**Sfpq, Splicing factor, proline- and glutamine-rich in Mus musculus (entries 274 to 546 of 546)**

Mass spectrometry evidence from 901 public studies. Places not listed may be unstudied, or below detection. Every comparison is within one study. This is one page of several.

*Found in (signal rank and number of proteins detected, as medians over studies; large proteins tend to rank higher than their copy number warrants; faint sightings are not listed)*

trachea [no. 310 of 1300 (1 study)]
gonadal adipose tissue [no. 690 of 6400 (1 study)]
KPK cells [no. 530 of 3700 (1 study)]
MC3T3 cells [no. 190 of 480 (1 study)]
bone marrow myeloid cells [no. 150 of 300 (1 study)]
pericytes [no. 640 of 5000 (1 study)]
bone marrow-derived macrophages (Mus musculus with Mycobacterium avium) [no. 420 of 2100 (1 study)]
intestinal dendritic cells [no. 220 of 580 (1 study)]
dentate gyrus [no. 630 of 4700 (1 study)]
adipose tissue [no. 740 of 6500 (1 study)]
subcutaneous adipose tissue [no. 730 of 6200 (2 studies, 580 to 870)]
spinal cord [no. 530 of 3300 (6 studies, 390 to 780)]
motor cortex [no. 430 of 2100 (1 study)]
embryo [no. 700 of 5400 (2 studies, 110 to 1300)]
kidney (Mus musculus with Mouse kidney parvovirus) [no. 440 of 2100 (1 study)]
heart left ventricle [no. 580 of 3500 (6 studies, 320 to 850)]
peripheral nerve [no. 540 of 2900 (1 study)]
cornea (Mus musculus with Homo sapiens) [no. 280 of 830 (1 study)]
right atrium [no. 740 of 5500 (2 studies, 630 to 840)]
late 1-cell embryo [no. 720 of 5200 (2 studies, 650 to 790)]
late 2-cell embryo [no. 720 of 5200 (2 studies, 670 to 780)]
hypothalamus [no. 610 of 3600 (8 studies, middle half 460 to 730)]
left atrium [no. 740 of 5300 (2 studies, 610 to 870)]
ventral tegmental area [no. 610 of 3200 (1 study)]
C2C12 myotubes [no. 660 of 3800 (3 studies, 450 to 730)]
intestinal juice [no. 210 of 370 (1 study)]
prostate [no. 610 of 3100 (2 studies, 560 to 660)]
corpus callosum [no. 790 of 5100 (2 studies, 570 to 1000)]
epididymal white adipose tissue [no. 760 of 4800 (5 studies, 370 to 980)]
cortex [no. 510 of 2100 (4 studies, 430 to 710)]
aortic root [no. 560 of 2400 (1 study)]
pancreas [no. 950 of 7000 (3 studies, 760 to 1200)]
muscle [no. 670 of 3500 (2 studies, 670 to 680)]
intestinal crypt (Paneth cell-enriched) [no. 360 of 1000 (1 study)]
sciatic nerve [no. 850 of 5500 (6 studies, 520 to 1200)]
liver [no. 780 of 4500 (93 studies, middle half 590 to 990)]
medial prefrontal cortex [no. 600 of 2400 (1 study)]
kidney cortex [no. 510 of 1700 (2 studies, 330 to 690)]
middle cerebral artery [no. 410 of 1100 (1 study)]
right ventricle [no. 870 of 4800 (4 studies, 650 to 1000)]
nucleus accumbens [no. 530 of 1700 (4 studies, 380 to 1600)]
left ventricle [no. 910 of 4700 (6 studies, 610 to 1100)]
heart [no. 810 of 3700 (31 studies, middle half 600 to 1100)]
aorta [no. 700 of 2800 (6 studies, 280 to 1100)]
GT1-7 cells [no. 810 of 3700 (1 study)]
intestinal villus [no. 430 of 1000 (1 study)]
MII oocytes [no. 870 of 3800 (4 studies, 440 to 1400)]
superior mesenteric artery [no. 700 of 2400 (1 study)]
embryonic heart ventricle [no. 330 of 500 (1 study)]
brown adipose tissue [no. 920 of 3800 (12 studies, middle half 850 to 1000)]
lacrimal gland [no. 570 of 1500 (1 study)]
4-cell embryo [no. 920 of 3600 (2 studies, 700 to 1100)]
heart infarct border zone [no. 840 of 2900 (1 study)]
small mesenteric artery [no. 530 of 1100 (1 study)]
seminal vesicle [no. 390 of 560 (1 study)]
saliva [no. 860 of 2700 (1 study)]
aortic arch [no. 730 of 1900 (2 studies, 560 to 890)]
synovial fluid [no. 740 of 2000 (1 study)]
oocytes [no. 890 of 2800 (6 studies, 110 to 1200)]
cultured hippocampal neurons [no. 1100 of 4400 (1 study)]
medial forebrain bundle [no. 650 of 1500 (1 study)]
cerebrospinal fluid [no. 800 of 2200 (1 study)]
8-cell embryo [no. 860 of 2400 (3 studies, 420 to 940)]
Purkinje cells [no. 900 of 2600 (1 study)]
cardiomyocytes [no. 750 of 1800 (3 studies, 630 to 940)]
muscle-tendon junction [no. 1100 of 3400 (1 study)]
ventral mesencephalon [no. 710 of 1500 (1 study)]
soleus muscle [no. 1300 of 4800 (5 studies, 710 to 1400)]
sperm [no. 1200 of 4200 (3 studies, 1200 to 2100)]
bronchoalveolar lavage fluid [no. 840 of 1900 (2 studies, 680 to 1000)]
tibialis anterior muscle [no. 970 of 2400 (2 studies, 930 to 1000)]
skeletal muscle [no. 1200 of 3700 (12 studies, middle half 960 to 1500)]
primary hepatocytes [no. 1400 of 4900 (2 studies, 1300 to 1500)]
tendon [no. 1100 of 3000 (2 studies, 700 to 1500)]
lens fiber cells [no. 1000 of 2300 (1 study)]
C2C12 myoblasts [no. 870 of 1700 (1 study)]
oocytes and preimplantation embryos [no. 1100 of 2600 (1 study)]
caudate putamen [no. 840 of 1500 (1 study)]
triceps brachii muscle [no. 980 of 2000 (1 study)]
2-cell embryo [no. 1200 of 2200 (1 study)]
gastrocnemius muscle [no. 1500 of 3400 (5 studies, 1000 to 1800)]
flexor digitorum brevis muscle [no. 1100 of 1700 (1 study)]
1-cell embryo [no. 1200 of 2000 (2 studies, 1000 to 1400)]
metaphase II oocytes [no. 1100 of 1600 (1 study)]
cecal contents (microbial community with Mus musculus) [no. 1200 of 1800 (1 study)]
quadriceps muscle [no. 1500 of 3100 (3 studies, 1400 to 1900)]
reticulocytes [no. 1200 of 1900 (1 study)]
mini-oocytes [no. 2200 of 6000 (1 study)]
full-grown oocytes [no. 1900 of 3200 (2 studies, 1300 to 2600)]

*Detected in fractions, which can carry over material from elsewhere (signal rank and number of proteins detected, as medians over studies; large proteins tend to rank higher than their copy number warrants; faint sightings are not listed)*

liver, pericentric heterochromatin [no. 6 of 2100 (1 study)]
brain, pericentric heterochromatin [no. 7 of 2800 (1 study)]
liver, nucleus [no. 10 of 2800 (1 study)]
pluripotent stem cells, chromatin [no. 15 of 5600 (1 study)]
embryonic stem cells, nuclear extract [no. 14 of 3200 (2 studies, 13 to 14)]
early differentiated embryonic stem cells, chromatin [no. 25 of 4200 (1 study)]
brain, nucleus [no. 16 of 1600 (2 studies, 15 to 16)]
embryonic stem cells, chromatin [no. 30 of 3400 (6 studies, 18 to 120)]
epiblast stem cells, chromatin [no. 38 of 4000 (1 study)]
C2C12 cells, nucleus [no. 48 of 5800 (1 study)]
Engelbreth-Holm-Swarm sarcoma, extracellular matrix [no. 28 of 1600 (1 study)]
pachytene/diplotene/diakinesis spermatocytes, chromatin [no. 34 of 2000 (1 study)]
iKras PDAC cells, RNA-bound proteins (OOPS interface) [no. 41 of 2200 (1 study)]
brain, RNA-bound proteins (XRNAX) [no. 26 of 670 (1 study)]
retina, membranes [no. 73 of 4200 (1 study)]
J774 macrophages, light membranes [no. 65 of 3100 (1 study)]
embryonic stem cells, nucleus [no. 78 of 4200 (3 studies, 21 to 92)]
Neuro-2a cells, insoluble fraction [no. 39 of 800 (1 study)]
MC38 cells, culture medium [no. 58 of 1800 (1 study)]
leptotene/zygotene spermatocytes, chromatin [no. 62 of 1700 (1 study)]
liver, extracellular matrix [no. 81 of 2800 (1 study)]
Matrigel, extracellular matrix [no. 37 of 460 (1 study)]
embryonic fibroblasts, chromatin gradient fraction 5 [no. 45 of 570 (1 study)]
bone marrow neutrophils, neutrophil extracellular traps [no. 140 of 4600 (1 study)]
cortical cultures, culture medium (Mus musculus with Human alphaherpesvirus 1) [no. 110 of 2600 (1 study)]
iKras PDAC cells, OOPS organic phase [no. 120 of 2600 (1 study)]
pancreas, soluble fraction [no. 160 of 4000 (1 study)]
retina outer nuclear layer, outer nuclear layer [no. 140 of 3200 (1 study)]
brain microvessels, microvascular fragments [no. 250 of 9100 (1 study)]
bone marrow neutrophils, neutrophil extracellular traps (Mus musculus with SFTS virus) [no. 170 of 4200 (1 study)]
liver, nuclear extract [no. 230 of 6500 (1 study)]
cortical cultures, culture medium [no. 140 of 2500 (1 study)]
kidney, nuclear extract [no. 240 of 7200 (1 study)]
stem cells, chromatin [no. 190 of 4300 (1 study)]
MIN6 cells, culture medium [no. 100 of 1100 (1 study)]
RAW264.7 cells, phagosomes [no. 170 of 2800 (1 study)]
bone marrow, membranes [no. 320 of 8500 (1 study)]
embryonic fibroblasts, chromatin gradient fraction 2 [no. 150 of 1900 (1 study)]
spleen, integral membranes [no. 160 of 2200 (1 study)]
embryonic stem cells, cytosol [no. 220 of 3300 (1 study)]
lung, nuclear extract [no. 320 of 7400 (1 study)]
liver, post-nuclear supernatant [no. 240 of 3800 (1 study)]
embryonic fibroblasts, chromatin gradient fraction 4 [no. 180 of 1900 (1 study)]
frontal cortex, synaptosomes [no. 230 of 3000 (1 study)]
brain endothelial cells, extracellular vesicles [no. 310 of 4900 (1 study)]
dental epithelium, nucleus [no. 210 of 2000 (1 study)]
hepatic stellate cells, membranes [no. 290 of 3900 (1 study)]
cortical neuron soma, soma [no. 360 of 5800 (1 study)]
mesothelial cells, membranes [no. 370 of 6000 (1 study)]
bone marrow-derived macrophages, phagosomes [no. 230 of 2100 (1 study)]
embryonic fibroblasts, chromatin gradient fraction 3 [no. 160 of 990 (1 study)]
heart left ventricle, soluble fraction [no. 320 of 3800 (1 study)]
RAW264.7 cells, culture medium [no. 140 of 680 (1 study)]
embryonic stem cells, acid-extracted histones [no. 140 of 720 (2 studies, 62 to 220)]
C2C12 cells, cytoplasm [no. 480 of 6900 (1 study)]
T-cell blasts, exosomes [no. 330 of 3100 (1 study)]
pancreatic cancer cells, culture medium [no. 310 of 2800 (1 study)]
MH-S cells, extracellular vesicles [no. 400 of 4300 (1 study)]
splenic dendritic cells, plasma membrane [no. 230 of 1400 (1 study)]
cancer-associated fibroblasts, culture medium [no. 370 of 3400 (1 study)]
induced regulatory T cells, cell surface [no. 310 of 2400 (1 study)]
8661 pancreatic cancer cells, culture medium [no. 350 of 2600 (1 study)]
bone marrow-derived dendritic cells, phagosomes [no. 330 of 2300 (1 study)]
cytotoxic T cells, culture medium [no. 220 of 1000 (1 study)]
blood plasma, extracellular vesicles [no. 280 of 1500 (1 study)]
kidney, extracted fraction [no. 350 of 2300 (1 study)]
small intestinal epithelial cells, membranes [no. 600 of 6400 (1 study)]
Melan-a cells, culture medium [no. 230 of 850 (1 study)]
splenic dendritic cells, intracellular compartment [no. 310 of 1500 (1 study)]
astrocytes, culture medium [no. 470 of 3400 (1 study)]
inferior colliculus, synaptosome-enriched P2 fraction [no. 560 of 4700 (1 study)]
forebrain excitatory neurons, nucleus [no. 380 of 2100 (1 study)]
lung, soluble fraction [no. 360 of 1900 (1 study)]
RAW264.7 cells, extracellular vesicles [no. 260 of 930 (1 study)]
Neuro-2a cells, soluble fraction [no. 310 of 1300 (1 study)]
prostate dorsolateral lobe, extracellular matrix [no. 300 of 1200 (1 study)]
brown adipose tissue, mitochondria [no. 570 of 4300 (1 study)]
lung, insoluble fraction [no. 400 of 2000 (1 study)]
E0771 LM2 cells, plasma membrane [no. 520 of 3300 (1 study)]
SCLC cells, extracellular vesicles [no. 440 of 2300 (1 study)]
cerebral cortex, synaptic fraction [no. 380 of 1700 (1 study)]
bone marrow, cytoplasm [no. 810 of 7300 (1 study)]
hippocampus, soluble fraction [no. 360 of 1500 (1 study)]
B16-F10 cells, protein aggregates [no. 360 of 1400 (1 study)]
GT1-7 cells, mitochondria [no. 580 of 3400 (1 study)]
hippocampus, FACS-sorted mossy fiber synaptosomes [no. 510 of 2400 (1 study)]
cerebral cortex, synaptoneurosomes [no. 960 of 8600 (1 study)]
hepatocytes, culture medium [no. 380 of 1400 (1 study)]
T-cell blasts, T-cell immunological synaptosomes [no. 600 of 3300 (1 study)]
primary hepatocytes, insoluble fraction [no. 480 of 2200 (1 study)]
cerebellum, synaptic membranes [no. 580 of 3000 (1 study)]
brain, membranes [no. 720 of 3700 (2 studies, 540 to 910)]
hippocampus, cytosol [no. 1100 of 7800 (1 study)]
tail tendon, soluble fraction [no. 610 of 2600 (1 study)]
embryonic stem cells, mitotic chromosomes [no. 680 of 3100 (1 study)]
small intestinal epithelial cells, cytosol [no. 860 of 4900 (1 study)]
primary hepatocytes, culture medium [no. 680 of 2900 (1 study)]
lung, extracellular vesicles [no. 770 of 3600 (1 study)]
GT1-7 cells, light organelle pellet [no. 820 of 3500 (1 study)]
heart, decellularized extracellular matrix [no. 720 of 2600 (1 study)]
retina photoreceptor segments, photoreceptor segments [no. 780 of 3000 (1 study)]
brown adipocytes, mitochondria [no. 810 of 3200 (1 study)]
gonadal white adipocytes, culture medium [no. 1200 of 6900 (1 study)]
heart, membranes [no. 1000 of 4900 (1 study)]
intestinal organoids, mitochondria [no. 780 of 2700 (1 study)]
hippocampus, synaptosomes [no. 1500 of 8100 (1 study)]
dermal microvascular endothelial cells, extracellular vesicles [no. 930 of 3300 (1 study)]
liver, membranes [no. 990 of 3500 (1 study)]
cerebral cortex, cytosol [no. 1500 of 8200 (1 study)]
brain and spinal cord, myelin [no. 1200 of 4400 (1 study)]
cerebral cortex, synaptosomes [no. 2000 of 8100 (1 study)]

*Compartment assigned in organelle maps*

nucleus [liver, RAW264.7 cells]
nucleus, non-chromatin [E14TG2a cells]

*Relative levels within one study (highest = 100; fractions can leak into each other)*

blastocyst 100, morula 31, 8-cell embryo 4, 4-cell embryo 3, down to germinal vesicle oocytes 2
spleen 100, thymus 85, lung 8
blastocyst 100, morula 42, 8-cell embryo 36, late 2-cell embryo 22, down to MII oocytes 18
liver pericentric heterochromatin 100, brain pericentric heterochromatin 82, liver nucleus 46, brain nucleus 46
microglia 100, cultured microglia 20, BV-2 cells 12
bone marrow 100, brain 96, large intestine 92, lung 86, down to skeletal muscle 32
dorsal root ganglion 100, paw skin 79, dorsal spinal cord 55, sciatic nerve 42
fractions of neural stem cells: nucleus 100, whole 16, cytosol 9
cerebellum 100, olfactory bulb 67, septum 50, frontal cortex 50, down to hippocampus 45
rod photoreceptors 100, cone photoreceptors 68, retina 49
fractions of 4T1 cells: large extracellular vesicles 100, small extracellular vesicles 61, 2800 g pellet 57, blebbisomes 37, down to motile vesicles 6

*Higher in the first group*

mouse oocytes and preimplantation embryos | 8-cell embryo vs 4-cell embryo | 1.7× (n=3)
secreted proteins in concentrated culture supernatant of mouse 9091 pancreatic cancer cells | trametinib plus nintedanib (3 days) vs untreated | 2.4× (n=3)
secreted proteins in concentrated culture supernatant of mouse 9091 pancreatic cancer cells | trametinib plus nintedanib (7 days) vs untreated | 2.3× (n=3)
blastocysts from C57BL/6J female x PWK/PhJ male mice, cultured in vitro from 8-cell embryos vs full-grown oocytes of C57BL/6J female mice | blastocyst vs full-grown oocyte | 9.6× (n=2)
C2C12 mouse myotubes | sorafenib vs DMSO | 2.6× (n=3)
cochleae of male BALB/c mice vs cochleae of adult male BALB/c mice | neonatal vs normal-hearing adult | 2.4× (n=3)
ribosome-associated proteins enriched by RAPIDASH from mouse E14 embryonic stem cells vs ribosome-containing sucrose cushion pellet from mouse E14 embryonic stem cells | RAPIDASH eluate vs sucrose cushion pellet | 5.2× (n=3)
epididymal visceral white adipose tissue of mice | 4 weeks high-fat diet then 4 weeks chow vs 8 weeks regular chow | 2.1× (n=5)
mouse embryonic stem cell-derived gastruloids | 72 h vs 0 h | 1.5× (n=3)
mouse embryonic stem cell-derived gastruloids | 96 h vs 0 h | 1.7× (n=3)
mouse embryonic stem cell-derived gastruloids | 120 h vs 0 h | 1.7× (n=3)
intestinal epithelial cells isolated from the colon of mice | wild-type Citrobacter rodentium infection vs uninfected | 1.3× (n=2)
kidney of adult mice | unilateral ureteral obstruction vs sham operation | 1.8× (n=5)
cytoplasmic fraction of livers from 3-month-old C57BL/6 mice | hepatocyte-specific Atg7 knockout vs control | 6.1×
oocyte-like cells (mini-oocytes) induced in culture from mouse embryonic stem cells vs fully grown oocytes collected from ovaries of mice | 4F mini-oocytes (day 21) vs in vivo fully grown oocytes | 2.2× (n=3)
mouse oocytes and pre-implantation embryos, zona pellucida removed | morula vs 8-cell embryo | 7.7× (n=2)
sorted blood reticulocytes of mice | Ube2h conditional knockout (Vav1-Cre) vs wild type | 1.4× (n=3)
sciatic nerve of 4-week-old male mice | spared nerve injury vs sham surgery, 14 days after | 1.7× (n=6)

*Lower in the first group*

conditioned medium of lethally irradiated mouse 3T3-J2 fibroblast feeder cells | low-quality vs standard-quality feeder layer, medium at 16 h | 1.9× (n=3)
splenic CD23+ B cells from mice, purified and stimulated in vitro | TLR9 ligand added vs none, in wild-type B cells stimulated with anti-IgM and anti-CD40 | 1.3× (n=4)
splenic CD23+ B cells from mice, purified and stimulated in vitro | TLR9 ligand added vs none, in Rock1 knockout B cells stimulated with anti-IgM and anti-CD40 | 1.4× (n=4)
brain of C57BL/6J mice | 4 weeks vs 1 week of age | 1.6× (n=9)
cultured Kras-driven mouse cancer cells (PMXS vector control line) | interferon gamma vs untreated | 1.4× (n=3)
mini-gut organoids grown from mouse Lgr5+ intestinal stem cells in Matrigel | differentiated enterocyte-like state (Wnt inhibition with IWP-2) vs crypt-like state (Wnt stimulation with CHIR99021) | 1.6× (n=3)
culture medium of mini-gut organoids grown from mouse Lgr5+ intestinal stem cells | differentiated enterocyte-like state (Wnt inhibition with IWP-2) vs crypt-like state (Wnt stimulation with CHIR99021) | 1.9× (n=2)
mini-gut organoids grown in Matrigel from mouse Lgr5+ intestinal stem cells | differentiated (Wnt inhibition, IWP-2) vs crypt-like (Wnt stimulation, CHIR99021) | 1.6× (n=3)
kidney of C57BL/6J mice | 4 weeks vs 1 week of age | 1.8× (n=10)
whole lenses of postnatal day 1 C57BL/6J mice vs whole lenses of embryonic day 15.5 C57BL/6J mice | postnatal day 1 vs embryonic day 15.5, wild type | 1.3× (n=3)
cultured primary mouse mast cells | IgE and IL-4 vs untreated | 1.6× (n=4)
oocytes isolated from mouse ovaries | postnatal day 15 vs day 10 | 1.9× (n=6)
primary hepatocytes isolated from liver of adult male C57BL/6NTac mice and 2D-cultured vs liver of adult male C57BL/6NTac mice | 24 h 2D culture of primary hepatocytes vs whole liver | 1.8× (n=8)
tears of adult female mice | Pax6+/- mutant vs Pax6+/+ control, basal tears | 2× (n=5)

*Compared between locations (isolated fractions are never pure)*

extracellular vesicles from mouse 4T1 breast cancer cells | MoVes vs small EVs | 9.1× lower (n=3)
extracellular vesicles from mouse 4T1 breast cancer cells | MoVes vs large EVs | 19× lower (n=3)
Mus musculus | isolated brain endothelial cells vs full brain tissue | 2.8× higher (n=4)
Mus musculus synaptic membranes | cerebellum vs hippocampus, males | 2.3× higher (n=4)
Mus musculus | cerebellum vs frontal cortex | 2× higher (n=8)
Mus musculus | GFP-positive interneurons vs GFP-negative cells, both from sham mice | 1.8× higher (n=6)
Mus musculus | dentate gyrus granule cells vs CA pyramidal cells | 2.1× higher (n=2)
Mus musculus | dorsal spinal cord vs dorsal root ganglia | 1.8× lower (n=6)
fractions of E14 mouse embryonic stem cells | nuclear extract vs cytosolic fraction | 5.5× higher (n=2)
FACS-sorted cells from mouse embryonic stem cell-derived gastruloids | BFP-positive vs reporter-negative cells | 1.6× lower (n=3)
Mus musculus | heart vs skeletal muscle | 1.6× lower (n=4)
laser-capture microdissected regions of mouse small intestine | crypt region (Paneth cell-enriched) vs smooth muscle | 3.2× higher (n=3)
Mus musculus | liver vs brain | 1.4× lower (n=2)
Mus musculus | liver vs brain | 1.5× lower (n=2)
Mus musculus nuclear extract | lung vs liver, ZT7 | 2× lower (n=3)
mouse neural stem cells | nucleus vs whole cell input | 6.3× higher (n=4)
mouse neural stem cells | nucleus vs cytosol | 11× higher (n=4)
Mus musculus | podocytes vs endothelial cells | 1.6× lower (n=5)
Mus musculus | outer nuclear layer vs photoreceptor segments, in control mice | 7.7× higher (n=6)
Mus musculus T-cell blasts | TIS vs parental cell lysate | 3.8× lower (n=3)
Mus musculus T-cell blasts | exosomes vs parental cell lysate | 4.9× lower (n=3)

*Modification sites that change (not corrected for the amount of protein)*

S33 phosphorylation (Q8VIJ6): mouse NIH3T3 cell clones stably expressing human Erk1 | day 3 vs day 1 after plating, Erk1 R84H | 2.3× lower (n=3)
S618 phosphorylation (Q8VIJ6): hippocampus of adult male C57BL/6N mice | pilocarpine-induced status epilepticus vs mock treatment, both 4 h after, diazepam given to both | 1.5× higher (n=4)
T679 phosphorylation (Q8VIJ6): mouse Ba/F3 pro-B cells expressing JAK2 V617F | Ybx1 shRNA knockdown vs non-targeting shRNA | 1.6× higher (n=4)
T679 phosphorylation (Q8VIJ6): ULK1/ULK2 double knockout mouse embryonic fibroblasts | HBSS starvation (1 h) vs fed DMEM, in ULK1-re-expressing cells | 1.7× higher (n=5)
T679 phosphorylation (Q8VIJ6): mouse embryonic stem cells grown in SILAC medium | etoposide (0.5 µM, 4 h) vs untreated | 4.1× lower (n=2)
T679 phosphorylation (Q8VIJ6): hippocampus of adult male C57BL/6N mice | pilocarpine-induced status epilepticus vs mock treatment, both 4 h after, diazepam given to both | 1.4× higher (n=4)
Y373 phosphotyrosine (Q8VIJ6): mouse NMuMG mammary epithelial cells stably expressing the indicated construct | Fgfr2 lacking exon 18 vs full-length Fgfr2 | 3.9× lower (n=3)